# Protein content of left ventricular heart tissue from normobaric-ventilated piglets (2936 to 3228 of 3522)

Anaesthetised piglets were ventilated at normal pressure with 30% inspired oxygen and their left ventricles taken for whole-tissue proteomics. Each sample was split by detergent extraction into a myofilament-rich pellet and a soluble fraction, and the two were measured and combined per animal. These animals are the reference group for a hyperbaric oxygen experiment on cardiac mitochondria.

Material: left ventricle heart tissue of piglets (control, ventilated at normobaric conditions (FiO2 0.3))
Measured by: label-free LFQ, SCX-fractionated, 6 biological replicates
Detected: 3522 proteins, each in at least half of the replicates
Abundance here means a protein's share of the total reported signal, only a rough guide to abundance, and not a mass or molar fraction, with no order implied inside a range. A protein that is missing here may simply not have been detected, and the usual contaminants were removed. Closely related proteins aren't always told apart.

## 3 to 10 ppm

| gene name | description |
| --- | --- |
| A0A173G6H1 | Septin |
| A0A286ZJR2 | deleted |
| A0A286ZKH6 | Tripartite motif-containing protein 54 |
| A0A286ZM85 | deleted |
| A0A286ZMF1 | deleted |
| A0A286ZQL5 | deleted |
| A0A286ZTG3 | deleted |
| A0A286ZUR6 | deleted |
| A0A286ZZ76 | deleted |
| A0A287AD90 | deleted |
| A0A287AJT8 | deleted |
| A0A287AZQ0 | deleted |
| A0A287B099 | deleted |
| A0A287BH83 | RING-type domain-containing protein |
| A0A287BHS2 | deleted |
| A0A5G2QA52 | KASH domain-containing protein |
| A0A5G2R3V0 | Diphthine--ammonia ligase (EC 6.3.1.14) |
| A0A5G2R891 | deleted |
| A0A5G2REG7 | Protein S100 (S100 calcium-binding protein) |
| AAAS | Aladin WD repeat nucleoporin |
| ABCD3 | ATP binding cassette subfamily D member 3 |
| ABCF3 | ATP binding cassette subfamily F member 3 |
| ABL1 | Tyrosine-protein kinase (EC 2.7.10.2) |
| ABR | Active breakpoint cluster region-related protein |
| ACE | Angiotensin-converting enzyme |
| ADSS2 | Adenylosuccinate synthetase isozyme 2 |
| AGPS | Alkylglycerone-phosphate synthase (Alkyl-DHAP synthase) (EC 2.5.1.26) |
| AHSP | Alpha-hemoglobin-stabilizing protein |
| ALDH2 | Aldehyde dehydrogenase, mitochondrial |
| ALG2 | Alpha-1,3/1,6-mannosyltransferase ALG2 (EC 2.4.1.132) (EC 2.4.1.257) (GDP-Man:Man(1)GlcNAc(2)-PP-Dol alpha-1,3-mannosyltransferase) |
| ANO10 | Anoctamin |
| AP3D1 | Adaptor related protein complex 3 subunit delta 1 |
| AP3M1 | AP-3 complex subunit mu-1 |
| APP | Amyloid-beta precursor protein |
| ARAF | Serine/threonine-protein kinase A-Raf |
| ARFGEF1 | ADP ribosylation factor guanine nucleotide exchange factor 1 |
| ARHGAP10 | Rho GTPase-activating protein 10 |
| ARHGAP18 | Rho GTPase activating protein 18 |
| ARL15 | ADP ribosylation factor like GTPase 15 |
| ATG4B | Cysteine protease (EC 3.4.22.-) |
| ATP1B3 | Sodium/potassium-transporting ATPase subunit beta |
| ATXN10 | Ataxin 10 |
| ATXN2L | Ataxin 2 like |
| BCL2L1 | Bcl-2-like protein 1 |
| BIN1 | Bridging integrator 1 (Myc box-dependent-interacting protein 1 isoform 8) |
| BIN2 | Bridging integrator 2 |
| BLOC1S6 | Biogenesis of lysosome-related organelles complex 1 subunit 6 (BLOC-1 subunit 6) |
| C2 | Complement C2 (EC 3.4.21.43) (C3/C5 convertase) |
| C7 | Complement component C7 |
| C8A | Complement C8 alpha chain |
| C8B | Complement C8 beta chain |
| CAD | CAD protein (EC 2.1.3.2) (EC 3.5.2.3) (EC 6.3.5.5) |
| CAMKK2 | Calcium/calmodulin dependent protein kinase kinase 2 (Calcium/calmodulin-dependent protein kinase kinase 2 isoform 1) |
| CASP6 | Caspase 6 |
| CCDC8 | Coiled-coil domain containing 8 (Coiled-coil domain-containing protein 8) |
| CD44 | CD44 antigen |
| CD59 | CD59 glycoprotein |
| CDC34 | Cell division cycle 34, ubiqiutin conjugating enzyme |
| CDK6 | Cyclin-dependent kinase 6 |
| CDKN2C | Cyclin dependent kinase inhibitor 2C (Cyclin-dependent kinase 4 inhibitor C) |
| CELF2 | CUGBP Elav-like family member 2 (CUGBP Elav-like family member 2 isoform X5) |
| CHD4 | DNA helicase (EC 3.6.4.12) |
| CHM | Rab proteins geranylgeranyltransferase component A |
| CHMP3 | Charged multivesicular body protein 3 |
| CHORDC1 | Cysteine and histidine-rich domain-containing protein 1 |
| CIAO2B | Cytosolic iron-sulfur assembly component 2B (Mitotic spindle-associated MMXD complex subunit MIP18) |
| CLEC14A | C-type lectin domain containing 14A (C-type lectin domain family 14 member A) |
| CMC1 | COX assembly mitochondrial protein |
| CNPY4 | Canopy FGF signaling regulator 4 |
| COA7 | Cytochrome c oxidase assembly factor 7 |
| COG1 | Conserved oligomeric Golgi complex subunit 1 |
| COG2 | Conserved oligomeric Golgi complex subunit 2 (Component of oligomeric Golgi complex 2) |
| COG3 | Conserved oligomeric Golgi complex subunit 3 (Component of oligomeric Golgi complex 3) |
| COMMD10 | COMM domain containing 10 (COMM domain-containing protein 10) (COMM domain-containing protein 10 isoform a) |
| COMMD4 | COMM domain containing 4 |
| COMMD5 | COMM domain-containing protein 5 |
| COMMD8 | COMM domain containing 8 (COMM domain-containing protein 8 isoform X3) |
| CPSF7 | Cleavage and polyadenylation specific factor 7 |
| CPT1A | carnitine O-palmitoyltransferase (EC 2.3.1.21) |
| CSTF2 | Cleavage stimulation factor subunit 2 |
| CUL3 | Cullin 3 |
| CUX1 | Protein CASP |
| CYP20A1 | Cytochrome P450 family 20 subfamily A member 1 |
| DCTN5 | Dynactin subunit 5 |
| DENND4C | DENN domain containing 4C |
| DHPS | Deoxyhypusine synthase (Deoxyhypusine synthase isoform X1) |
| DIP2C | Disco interacting C |
| DMPK | non-specific serine/threonine protein kinase (EC 2.7.11.1) |
| DNAJB1 | DnaJ heat shock protein family (Hsp40) member B1 |
| DNAJC17 | DnaJ heat shock protein family (Hsp40) member C17 (DnaJ homolog subfamily C member 17) |
| DNAJC2 | DnaJ homolog subfamily C member 2 |
| DOHH | Deoxyhypusine hydroxylase (DOHH) (EC 1.14.99.29) (Deoxyhypusine dioxygenase) (Deoxyhypusine monooxygenase) |
| DPH5 | diphthine methyl ester synthase (EC 2.1.1.314) |
| DPM1 | Dolichol-phosphate mannosyltransferase subunit 1 |
| DTD1 | D-aminoacyl-tRNA deacylase (EC 3.1.1.96) |
| DYNC1I1 | Dynein cytoplasmic 1 intermediate chain 1 |
| ECE1 | Endothelin converting enzyme 1 |
| ECSIT | Evolutionarily conserved signaling intermediate in Toll pathway, mitochondrial |
| EIF2B1 | Translation initiation factor eIF-2B subunit alpha (eIF-2B GDP-GTP exchange factor subunit alpha) |
| EIF2B3 | Eukaryotic translation initiation factor 2B subunit gamma |
| EIF2B4 | Eukaryotic translation initiation factor 2B subunit delta |
| EIF4G3 | Eukaryotic translation initiation factor 4 gamma 3 |
| ELP1 | Elongator complex protein 1 |
| ELP3 | Elongator complex protein 3 (EC 2.3.1.-) |
| EMC4 | ER membrane protein complex subunit 4 |
| ENOSF1 | L-fuconate dehydratase (EC 4.2.1.68) |
| ENPP6 | Glycerophosphocholine cholinephosphodiesterase ENPP6 |
| EPB41 | Protein 4.1 (Band 4.1) (Erythrocyte membrane protein band 4.1) |
| ERAP2 | Aminopeptidase (EC 3.4.11.-) |
| EXOC4 | Exocyst complex component Sec8 |
| EXOC5 | Exocyst complex component 5 (Exocyst complex component Sec10) |
| F1RY70 | 39S ribosomal protein L21, mitochondrial isoform d |
| F1SAP1 | deleted |
| F1SBI1 | deleted |
| F1SBZ3 | deleted |
| F1SMQ5 | deleted |
| F1SSH4 | NudC domain-containing protein 3 |
| FAM120B | Family with sequence similarity 120B |
| FES | Tyrosine-protein kinase (EC 2.7.10.2) |
| FMC1 | Protein FMC1 homolog |
| FMNL2 | Formin like 2 |
| FNBP1L | Formin-binding protein 1-like (Transducer of Cdc42-dependent actin assembly protein 1) |
| FOXRED1 | FAD dependent oxidoreductase domain containing 1 |
| FPGT | Fucose-1-phosphate guanylyltransferase |
| FRMD3 | FERM domain containing 3 (FERM domain-containing protein 3 isoform 5) |
| GATB | Glutamyl-tRNA(Gln) amidotransferase subunit B, mitochondrial (Glu-AdT subunit B) (EC 6.3.5.-) (Cytochrome oxidase assembly factor PET112 homolog) (PET112-like) |
| GLMN | Glomulin, FKBP associated protein |
| GNG2 | Guanine nucleotide-binding protein subunit gamma |
| GTF2F2 | General transcription factor IIF subunit 2 (Transcription initiation factor IIF subunit beta) |
| GUCY1B1 | guanylate cyclase (EC 4.6.1.2) |
| HACD3 | Very-long-chain (3R)-3-hydroxyacyl-CoA dehydratase (EC 4.2.1.134) |
| HDDC3 | HD domain containing 3 |
| HINT3 | Histidine triad nucleotide binding protein 3 |
| HK2 | Hexokinase-2 |
| HM13 | Histocompatibility minor 13 |
| HOMER2 | Homer scaffold protein 2 |
| HSPA12A | Heat shock protein family A (Hsp70) member 12A |
| I3L7X7 | deleted |
| I3LIY2 | deleted |
| IFI44L | Interferon induced protein 44 like |
| IFIT5 | Interferon induced protein with tetratricopeptide repeats 5 |
| IGF2R | Insulin like growth factor 2 receptor |
| ILKAP | ILK associated serine/threonine phosphatase (Integrin-linked kinase-associated serine/threonine phosphatase 2C) |
| INPP4B | Inositol polyphosphate-4-phosphatase type II B (Type II inositol 3,4-bisphosphate 4-phosphatase isoform 1) |
| INPP5A | inositol-polyphosphate 5-phosphatase (EC 3.1.3.56) |
| INPPL1 | Phosphatidylinositol 3,4,5-trisphosphate 5-phosphatase 2 |
| IVNS1ABP | Influenza virus NS1A binding protein |
| KLC2 | Kinesin light chain |
| LARP1 | La ribonucleoprotein 1, translational regulator |
| LARP4B | La ribonucleoprotein 4B (La-related protein 4B isoform 1) |
| LOC100514282 | PrdX deacylase domain-containing protein 1 |
| LOC100621521 | SH3 domain-containing protein |
| LOC100626015 | Prealbumin-like fold domain-containing protein |
| LRCH4 | Leucine rich repeats and calponin homology domain containing 4 |
| LRIG1 | Leucine rich repeats and immunoglobulin like domains 1 |
| LRRC40 | Leucine rich repeat containing 40 |
| LSMEM2 | Leucine rich single-pass membrane protein 2 |
| MACROH2A2 | Core histone macro-H2A |
| MAGED1 | Melanoma-associated antigen D1 |
| MAPK9 | Stress-activated protein kinase JNK (EC 2.7.11.24) |
| MAPT | Microtubule-associated protein |
| MARK2 | non-specific serine/threonine protein kinase (EC 2.7.11.1) |
| MCM4 | DNA replication licensing factor MCM4 (EC 3.6.4.12) |
| METTL17 | Methyltransferase like 17 (Methyltransferase-like protein 17, mitochondrial isoform 2) |
| MFN1 | Mitochondrial mitofusin 1 (Mitofusin-1) |
| MRPL20 | 39S ribosomal protein L20, mitochondrial isoform 1 (Mitochondrial ribosomal protein L20) |
| MRPL55 | Mitochondrial ribosomal protein L55 |
| MTERF2 | Mitochondrial transcription termination factor 2 |
| MTMR9 | Myotubularin related protein 9 |
| MTOR | Serine/threonine-protein kinase mTOR (EC 2.7.11.1) |
| MVB12A | Multivesicular body subunit 12A (ESCRT-I complex subunit MVB12A) (Protein FAM125A) |
| MYO1F | Myosin IF |
| MYORG | Myogenesis regulating glycosidase (putative) |
| MZT1 | Mitotic spindle organizing protein 1 |
| NAA25 | N-alpha-acetyltransferase 25, NatB auxiliary subunit |
| NAAA | ceramidase (EC 3.5.1.23) |
| NBAS | NBAS subunit of NRZ tethering complex |
| NCKAP1 | NCK associated protein 1 |
| NCLN | Nicalin |
| NCSTN | Nicastrin |
| NELFB | Negative elongation factor complex member B |
| NGLY1 | Peptide-N(4)-(N-acetyl-beta-glucosaminyl)asparagine amidase (EC 3.5.1.52) (N-glycanase 1) (Peptide:N-glycanase) |
| NOP56 | NOP56 ribonucleoprotein |
| NOP58 | NOP58 ribonucleoprotein |
| NPPA | Natriuretic peptides A |
| NRAS | GTPase NRas |
| NTAN1 | Protein N-terminal asparagine amidohydrolase |
| NTMT1 | N-terminal Xaa-Pro-Lys N-methyltransferase 1 |
| NUB1 | Negative regulator of ubiquitin like proteins 1 |
| NUDCD1 | NudC domain-containing protein 1 |
| NXN | Nucleoredoxin (EC 1.8.1.8) |
| OLFML2A | Olfactomedin-like protein 2A |
| OS9 | Endoplasmic reticulum lectin |
| OSBPL11 | Oxysterol-binding protein |
| OTUD6B | ubiquitinyl hydrolase 1 (EC 3.4.19.12) |
| OXR1 | Oxidation resistance 1 |
| PACS2 | Phosphofurin acidic cluster sorting protein 2 |
| PAPLN | Papilin, proteoglycan like sulfated glycoprotein |
| PARS2 | proline--tRNA ligase (EC 6.1.1.15) (Prolyl-tRNA synthetase) |
| PC | Pyruvate carboxylase (EC 6.4.1.1) |
| PDE4A | Phosphodiesterase (EC 3.1.4.-) |
| PDXDC1 | Pyridoxal dependent decarboxylase domain containing 1 |
| PGLYRP2 | N-acetylmuramoyl-L-alanine amidase |
| PIGK | GPI-anchor transamidase |
| PLXDC2 | Plexin domain containing 2 |
| PNPLA2 | Patatin like phospholipase domain containing 2 |
| PNPLA6 | Patatin like phospholipase domain containing 6 |
| POFUT2 | GDP-fucose protein O-fucosyltransferase 2 (EC 2.4.1.221) (Peptide-O-fucosyltransferase 2) |
| POLR2C | DNA-directed RNA polymerase II subunit RPB3 (RNA polymerase II subunit C) |
| PPP1R3G | Protein phosphatase 1 regulatory subunit 3G |
| PPP2R3B | Protein phosphatase 2 regulatory subunit B''beta (Serine/threonine-protein phosphatase 2A regulatory subunit B'' subunit beta) |
| PREPL | Prolyl endopeptidase (EC 3.4.21.-) |
| PRKAG2 | 5'-AMP-activated protein kinase subunit gamma-2 isoform d (Protein kinase AMP-activated non-catalytic subunit gamma 2) |
| PRKG1 | cGMP-dependent protein kinase (EC 2.7.11.12) |
| PRPH | Peripherin |
| PSMG4 | Proteasome assembly chaperone 4 |
| PTK2 | non-specific protein-tyrosine kinase (EC 2.7.10.2) |
| PTP4A3 | Protein tyrosine phosphatase 4A3 |
| PTPMT1 | Protein tyrosine phosphatase mitochondrial 1 |
| PYCR3 | Pyrroline-5-carboxylate reductase (EC 1.5.1.2) |
| Q2EHH8 | deleted |
| RAB3GAP2 | RAB3 GTPase activating non-catalytic protein subunit 2 |
| RAPGEF6 | Rap guanine nucleotide exchange factor 6 |
| RBBP9 | Putative hydrolase RBBP9 (RB binding protein 9, serine hydrolase) |
| RBM15 | RNA binding motif protein 15 |
| RBP1 | Retinol binding protein 1 |
| RMDN3 | Regulator of microtubule dynamics 3 |
| RNF207 | RING finger protein 207 |
| RPAP1 | RNA polymerase II associated protein 1 |
| RPS6KA5 | non-specific serine/threonine protein kinase (EC 2.7.11.1) |
| S100A12 | Protein S100-A12 |
| SART1 | Spliceosome associated factor 1, recruiter of U4/U6.U5 tri-snRNP |
| SCFD2 | Sec1 family domain containing 2 |
| SEC11A | Signal peptidase complex catalytic subunit SEC11 (EC 3.4.21.89) |
| SEC24A | Protein transport protein Sec24A isoform 1 (SEC24 homolog A, COPII coat complex component) |
| SEPTIN4 | Septin |
| SERPINB8 | Serpin B8 isoform a (Serpin family B member 8) |
| SF3B3 | Splicing factor 3b subunit 3 |
| SHC1 | SHC adaptor protein 1 |
| SKIC8 | WD repeat domain 61 (WD repeat-containing protein 61 isoform a) |
| SLC2A3 | Solute carrier family 2, facilitated glucose transporter member 3 |
| SLC35B4 | Solute carrier family 35 member B4 |
| SLC41A3 | Solute carrier family 41 member |
| SMAP1 | Small ArfGAP 1 |
| SMC1A | Structural maintenance of chromosomes protein |
| SMIM1 | Small integral membrane protein 1 (Vel blood group) |
| SNRNP40 | Small nuclear ribonucleoprotein U5 subunit 40 |
| SNRPD2 | Small nuclear ribonucleoprotein Sm D2 |
| SPARCL1 | SPARC like 1 |
| SPATA20 | Spermatogenesis-associated protein 20 |
| SPCS3 | Signal peptidase complex subunit 3 |
| SRP72 | Signal recognition particle subunit SRP72 |
| SRPRA | SRP receptor subunit alpha |
| SSRP1 | FACT complex subunit SSRP1 |
| STAG2 | Cohesin subunit SA (SCC3 homolog) (Stromal antigen) |
| SWAP70 | Switching B cell complex subunit SWAP70 |
| SZRD1 | SUZ domain-containing protein 1 |
| TAB1 | TGF-beta activated kinase 1 (MAP3K7) binding protein 1 |
| TAFAZZIN | Tafazzin family protein |
| TBC1D13 | TBC1 domain family member 13 |
| TCERG1 | Transcription elongation regulator 1 |
| TCP11L1 | T-complex 11 like 1 (T-complex protein 11-like protein 1) |
| TERF2IP | Telomeric repeat-binding factor 2-interacting protein 1 (TERF2-interacting telomeric protein 1) (Repressor/activator protein 1 homolog) |
| TIMM17B | Translocase of inner mitochondrial membrane 17B |
| TMEM106B | Transmembrane protein 106B |
| TMEM223 | Transmembrane protein 223 |
| TMEM97 | Transmembrane protein 97 |
| TNPO3 | Transportin 3 |
| TPK1 | thiamine diphosphokinase (EC 2.7.6.2) |
| TRAPPC5 | Trafficking protein particle complex subunit 5 |
| TRIP11 | Thyroid hormone receptor interactor 11 |
| TSC22D4 | TSC22 domain family member 4 |
| TSNAX | Translin associated factor X |
| TTC19 | Tetratricopeptide repeat domain 19 |
| TUBB6 | Tubulin beta chain |
| TUBG2 | Tubulin gamma chain |
| TUBGCP2 | Gamma-tubulin complex component |
| TWF2 | Twinfilin actin binding protein 2 |
| TXLNA | Taxilin alpha |
| VCAM1 | Vascular cell adhesion molecule 1 |
| VCPIP1 | ubiquitinyl hydrolase 1 (EC 3.4.19.12) |
| WASL | Neural Wiskott-Aldrich syndrome protein (WASP like actin nucleation promoting factor) |
| WBP11 | WW domain-binding protein 11 |
| WDSUB1 | WD repeat, SAM and U-box domain-containing protein 1 |
| XRCC5 | X-ray repair cross complementing 5 |
| YBX2 | Y-box binding protein 2 |
| YES1 | Tyrosine-protein kinase (EC 2.7.10.2) |
| ZC3H4 | Zinc finger CCCH-type containing 4 |
| ZC3HC1 | Nuclear-interacting partner of ALK isoform 3 (Zinc finger C3HC-type containing 1) |
| ZFAND1 | Zinc finger AN1-type containing 1 |
| ZFYVE16 | Zinc finger FYVE domain-containing protein 16 (Zinc finger FYVE-type containing 16) |
| ZNF511 | Zinc finger protein 511 |
| ZW10 | Zw10 kinetochore protein |